== hadI – Activator of 2-hydroxyisocaproyl-CoA dehydratase, Clostridioides difficile ==

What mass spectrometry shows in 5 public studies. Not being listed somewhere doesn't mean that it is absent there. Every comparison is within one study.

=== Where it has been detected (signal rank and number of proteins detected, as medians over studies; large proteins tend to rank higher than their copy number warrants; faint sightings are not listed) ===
  cultured cells (Clostridioides difficile with Agathobacter rectalis)  no. 69 of 1700 (1 study)
  cultured cells  no. 88 of 1600 (3 studies, 55 to 94)
  spores  no. 150 of 1100 (1 study)

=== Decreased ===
  spores vs vegetative cells [spores of Clostridioides difficile 630 vs vegetative cells of Clostridioides difficile 630 grown in culture]: 9.6× (n=3)